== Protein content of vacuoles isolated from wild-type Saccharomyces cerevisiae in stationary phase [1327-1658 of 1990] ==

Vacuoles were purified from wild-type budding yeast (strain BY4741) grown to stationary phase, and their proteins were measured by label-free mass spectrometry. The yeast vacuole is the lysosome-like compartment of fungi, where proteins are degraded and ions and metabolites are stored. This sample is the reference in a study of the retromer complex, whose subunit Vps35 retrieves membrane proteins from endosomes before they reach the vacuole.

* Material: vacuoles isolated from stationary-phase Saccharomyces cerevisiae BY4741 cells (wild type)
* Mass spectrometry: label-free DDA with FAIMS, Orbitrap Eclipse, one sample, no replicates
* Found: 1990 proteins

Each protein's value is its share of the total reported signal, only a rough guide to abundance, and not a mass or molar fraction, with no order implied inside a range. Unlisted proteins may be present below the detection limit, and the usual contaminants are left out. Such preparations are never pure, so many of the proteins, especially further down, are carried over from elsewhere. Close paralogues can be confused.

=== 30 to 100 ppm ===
* ACS2; usual location: cytoplasm and nucleus
* ADE16; usual location: cytoplasm and cytosol
* AFG3; usual location: mitochondrion
* AGP2; usual location: membrane
* ALD2; usual location: cytoplasm
* APM1; usual location: cytoplasmic vesicle and clathrin-coated vesicle membrane
* ARE1; usual location: endoplasmic reticulum
* ARG1; usual location: cytoplasm
* ARG4
* ARP2; usual location: cytoplasm and cytoskeleton
* ARP4; usual location: nucleus
* ASP1; usual location: cytoplasm
* AST1; usual location: cell membrane and membrane raft
* AVT4; usual location: vacuole
* AZF1; usual location: nucleus and cytoplasm
* BAT2; usual location: cytoplasm
* BSC2; usual location: lipid droplet and membrane
* CAT2; usual location: mitochondrion and peroxisome
* CBC2; usual location: nucleus and cytoplasm
* CBK1
* CCC2; usual location: Golgi
* CCT3; usual location: cytoplasm
* CHO1; usual location: microsome membrane and endoplasmic reticulum
* CIR2; usual location: mitochondrion
* CKA1
* CNL1; usual location: cytoplasm
* CRH1; usual location: secreted and cell wall
* CWP1; usual location: secreted and cell wall
* CYC7; usual location: mitochondrion
* CYC8; usual location: nucleus
* DBP5; usual location: cytoplasm and nucleus
* DCK1; usual location: cytoplasm and mitochondrion
* DFG5; usual location: cell membrane
* DID4; usual location: cytoplasm and endosome membrane
* DPH5; usual location: cytoplasm
* ECM30; usual location: cytoplasm
* ENT4
* EXG1; usual location: secreted and cell wall
* EXP1; usual location: endoplasmic reticulum and cytoplasmic vesicle
* FBP1
* FIG4; usual location: vacuole
* FMN1; usual location: microsome and mitochondrion
* FOB1; usual location: nucleus and nucleolus
* FUI1; usual location: membrane
* GCS1; usual location: cytoplasm and mitochondrion
* GLE2; usual location: nucleus and nuclear pore complex
* GRE2; usual location: cytoplasm and nucleus
* GRX7
* GSY1
* GTT3; usual location: nucleus
* GUP1; usual location: cell membrane and endoplasmic reticulum
* GUT2; usual location: mitochondrion
* HDA1; usual location: nucleus
* HEM12; usual location: nucleus and cytoplasm
* HIS7
* HMG1; usual location: endoplasmic reticulum and nucleus
* HOM3
* HRB1; usual location: cytoplasm and nucleus
* IDP2; usual location: cytoplasm
* IOC2; usual location: nucleus
* KEL1
* KIN2; usual location: cytoplasm and cell membrane
* MAS1; usual location: mitochondrion
* MBA1; usual location: mitochondrion
* MGL2
* MLP2; usual location: nucleus and cytoplasm
* MNN11; usual location: Golgi
* MRP13; usual location: mitochondrion
* MRPL33; usual location: mitochondrion
* MRPL35; usual location: mitochondrion
* MSC3; usual location: cell membrane
* NOC3; usual location: nucleus and nucleolus
* NOP7; usual location: nucleus and nucleolus
* NSG1; usual location: endoplasmic reticulum
* NUP100; usual location: nucleus and nuclear pore complex
* NUP159; usual location: nucleus and nuclear pore complex
* NUP60; usual location: nucleus and nuclear pore complex
* NUP85; usual location: nucleus and nuclear pore complex
* PDR15; usual location: membrane
* PEX31; usual location: peroxisome
* PRD1; usual location: cytoplasm
* PTC7; usual location: mitochondrion
* RAF1
* RAV2; usual location: cytoplasm and early endosome membrane
* RCF2; usual location: mitochondrion
* RGI2; usual location: cytoplasm
* RLP24; usual location: cytoplasm and nucleus
* RPA49; usual location: nucleus and nucleolus
* RPC40; usual location: nucleus and nucleolus
* RPL43B; usual location: cytoplasm
* RPN10
* RPT4
* RPT5; usual location: cytoplasm and nucleus
* RRB1; usual location: nucleus
* RTC1; usual location: vacuole
* RTT103; usual location: nucleus
* SCT1; usual location: endoplasmic reticulum
* SEC28; usual location: cytoplasm and Golgi
* SFB3; usual location: cytoplasm and Golgi
* SHP1; usual location: nucleus and cytoplasm
* SIN3; usual location: nucleus
* SPC110; usual location: nucleus and cytoplasm
* SPO14
* SSU1; usual location: cell membrane
* TIM23; usual location: mitochondrion
* TIM50; usual location: mitochondrion
* TMA20; usual location: cytoplasm
* TOM20; usual location: mitochondrion
* TPO4; usual location: cell membrane
* TSA2; usual location: cytoplasm
* TY1A-LR4; usual location: cytoplasm
* UBC1
* UBP1
* UBP15; usual location: cytoplasm and cytosol
* USA1; usual location: endoplasmic reticulum
* UTP15; usual location: nucleus and nucleolus
* VAN1; usual location: endoplasmic reticulum and Golgi
* VPS8; usual location: Golgi
* WRS1; usual location: cytoplasm
* YER121W
* YGL242C
* YML018C; usual location: vacuole
* YOL057W; usual location: cytoplasm
* YRB2; usual location: nucleus
* ZPR1; usual location: cytoplasm and nucleus

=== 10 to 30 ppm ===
* ABF1; usual location: nucleus
* AIF1; usual location: mitochondrion and nucleus
* ALG13; usual location: endoplasmic reticulum
* APD1; usual location: cytoplasm and nucleus
* APL3; usual location: cell membrane and membrane
* APL4; usual location: cytoplasm and Golgi
* APL5; usual location: Golgi and cytoplasmic vesicle
* APM3; usual location: Golgi and cytoplasmic vesicle membrane
* ARC19; usual location: cytoplasm and cytoskeleton
* ARC35; usual location: cytoplasm and cytoskeleton
* ARO9; usual location: cytoplasm
* ARP7; usual location: nucleus
* ARP9; usual location: nucleus
* ASM4; usual location: nucleus and nuclear pore complex
* ATG26; usual location: cytoplasm and membrane
* BAP3; usual location: membrane
* BET1; usual location: Golgi and endoplasmic reticulum
* BFR2; usual location: nucleus and nucleolus
* BIG1; usual location: endoplasmic reticulum
* BLI1; usual location: endosome
* BRN1; usual location: nucleus and cytoplasm
* CAB3; usual location: cytoplasm
* CBP4; usual location: mitochondrion
* CDC14; usual location: nucleus and nucleolus
* CDC24
* CDC53; usual location: cytoplasm and nucleus
* CET1; usual location: nucleus
* COS4; usual location: membrane
* CPA2; usual location: cytoplasm
* CTR9; usual location: nucleus and nucleoplasm
* CUE5; usual location: cytoplasm
* CYM1; usual location: mitochondrion
* DEP1; usual location: cytoplasm and nucleus
* DET1; usual location: cytoplasm and nucleus
* DPB4; usual location: nucleus
* DSC3; usual location: endoplasmic reticulum
* DSK2; usual location: nucleus
* DST1; usual location: nucleus
* EMP46; usual location: Golgi and endoplasmic reticulum
* EPL1; usual location: nucleus
* ERP3; usual location: endoplasmic reticulum
* FAA3; usual location: cell membrane
* FAD1; usual location: cytoplasm
* FAR10; usual location: membrane
* FAR7
* FDC1; usual location: cytoplasm
* FMP10; usual location: mitochondrion
* FRD1; usual location: cytoplasm
* FUR1
* GAA1; usual location: endoplasmic reticulum
* GAD1
* GLT1
* GOR1; usual location: cytoplasm and nucleus
* GPA2; usual location: cell membrane
* GPI17; usual location: endoplasmic reticulum
* GRR1; usual location: membrane
* HAM1; usual location: cytoplasm and nucleus
* HBT1; usual location: cytoplasm
* HER1; usual location: cytoplasm
* HRD1; usual location: endoplasmic reticulum
* HSE1; usual location: endosome membrane
* ICE2; usual location: endoplasmic reticulum
* IKS1
* IMD2; usual location: cytoplasm
* INO80; usual location: nucleus
* IRC22; usual location: endoplasmic reticulum
* IRE1; usual location: endoplasmic reticulum
* JEM1; usual location: endoplasmic reticulum and nucleus
* JIP4
* KEI1; usual location: Golgi
* KEX1; usual location: Golgi
* KHA1; usual location: membrane
* KRE9; usual location: secreted and cell wall
* KTR4; usual location: membrane
* KXD1; usual location: endosome
* LCB4; usual location: cell membrane and endoplasmic reticulum
* LDB19; usual location: cytoplasm and Golgi
* LDO45; usual location: endoplasmic reticulum and lipid droplet
* LEA1; usual location: nucleus
* LOC1; usual location: nucleus and nucleolus
* LTP1; usual location: cytoplasm
* LYS2
* MAP1; usual location: cytoplasm
* MCM3; usual location: nucleus
* MDM1; usual location: cytoplasm
* MDM38; usual location: mitochondrion
* MEX67; usual location: nucleus and cytoplasm
* MGR1; usual location: mitochondrion
* MIC12; usual location: mitochondrion
* MNL2; usual location: endoplasmic reticulum
* MON1; usual location: endosome and multivesicular body membrane
* MPC3; usual location: mitochondrion
* MPM1; usual location: mitochondrion
* MRP49; usual location: mitochondrion
* MRP7; usual location: mitochondrion
* MRPL17; usual location: mitochondrion
* MRPL3; usual location: mitochondrion
* MSS4; usual location: cell membrane
* MUK1; usual location: cytoplasm
* NAB3; usual location: nucleus and nucleoplasm
* NAT3; usual location: cytoplasm
* NBA1; usual location: bud neck and cytoplasm
* NFU1; usual location: mitochondrion
* NOC2; usual location: nucleus and nucleolus
* NPL4; usual location: cytoplasm and perinuclear region
* NSA1; usual location: nucleus and nucleolus
* NTE1; usual location: endoplasmic reticulum and lipid droplet
* NUP145; usual location: nucleus and nuclear pore complex
* NUP53; usual location: nucleus and nuclear pore complex
* NUP84; usual location: nucleus and nuclear pore complex
* NUR1; usual location: nucleus
* OAC1; usual location: mitochondrion
* OLE1; usual location: endoplasmic reticulum
* OSH3; usual location: cytoplasm and endoplasmic reticulum
* PAN1; usual location: cell membrane and endosome membrane
* PEX25; usual location: peroxisome
* PEX29; usual location: peroxisome
* PFA4; usual location: endoplasmic reticulum
* PGM1; usual location: cytoplasm
* PHM7; usual location: cell membrane
* PIC2; usual location: mitochondrion
* PLB1; usual location: cell membrane
* PMR1; usual location: Golgi
* POL30; usual location: nucleus
* POL5; usual location: nucleus and nucleolus
* PRE1; usual location: cytoplasm and nucleus
* PRI1
* PSE1; usual location: cytoplasm and nucleus
* PTC2; usual location: nucleus and cytoplasm
* PTI1; usual location: nucleus
* PTM1; usual location: Golgi and early endosome membrane
* PTR2; usual location: membrane
* RAD23; usual location: nucleus and cytoplasm
* RAT1; usual location: nucleus
* RER2; usual location: endoplasmic reticulum
* RFC5; usual location: nucleus
* RGC1; usual location: cytoplasm
* RPB4; usual location: nucleus and cytoplasm
* RPB5; usual location: nucleus
* RPF2; usual location: nucleus and nucleolus
* RPN12
* RPN13; usual location: cytoplasm and nucleus
* RPN5
* RPT6; usual location: cytoplasm and nucleus
* RRP14; usual location: nucleus and nucleolus
* RSB1; usual location: cell membrane
* RSM25; usual location: mitochondrion
* RTF1; usual location: nucleus and nucleoplasm
* RTT102; usual location: nucleus
* SDS3; usual location: nucleus
* SEC16; usual location: endoplasmic reticulum
* SEC31; usual location: cytoplasmic vesicle and copii-coated vesicle membrane
* SEC39; usual location: endoplasmic reticulum
* SEC65; usual location: cytoplasm
* SER33
* SFH1; usual location: nucleus
* SHS1; usual location: membrane and bud neck
* SKT5; usual location: cell membrane
* SMF1; usual location: cell membrane
* SMI1; usual location: nucleus
* STE13; usual location: vacuole
* STO1; usual location: nucleus and cytoplasm
* SUB1; usual location: nucleus
* SVF1; usual location: Golgi and endoplasmic reticulum
* SWI3; usual location: nucleus
* TAF11; usual location: nucleus
* TAF5; usual location: nucleus
* TAT1; usual location: membrane
* TAZ1; usual location: mitochondrion
* TEC1; usual location: nucleus
* TFG1; usual location: nucleus
* TIF4631; usual location: cytoplasm and p-body
* TIM13; usual location: mitochondrion
* TIM44; usual location: mitochondrion
* TIM54; usual location: mitochondrion
* TMA22; usual location: cytoplasm
* TNA1; usual location: membrane
* TOA2; usual location: cytoplasm and nucleus
* TOP1; usual location: nucleus and nucleolus
* TRP5
* TVP38; usual location: Golgi
* TYW1; usual location: endoplasmic reticulum
* UBP3
* UBP6
* UBP9
* UBX7; usual location: endoplasmic reticulum
* UGA1; usual location: cytoplasm
* USE1; usual location: endoplasmic reticulum
* UTP22; usual location: nucleus and nucleolus
* UTP5; usual location: nucleus and nucleolus
* UTR2; usual location: secreted and cell wall
* VAM7; usual location: vacuole
* VIP1; usual location: cytoplasm and cytoskeleton
* VPS17; usual location: endomembrane system
* YDL086W
* YDL206W; usual location: membrane
* YDR061W; usual location: mitochondrion
* YGL140C; usual location: membrane
* YGP1; usual location: secreted
* YGR130C
* YKR070W; usual location: mitochondrion
* YME1; usual location: mitochondrion
* YMR196W
* YNL194C; usual location: cell membrane
* YOR389W; usual location: secreted
* YPK2; usual location: cytoplasm
* YTA12; usual location: mitochondrion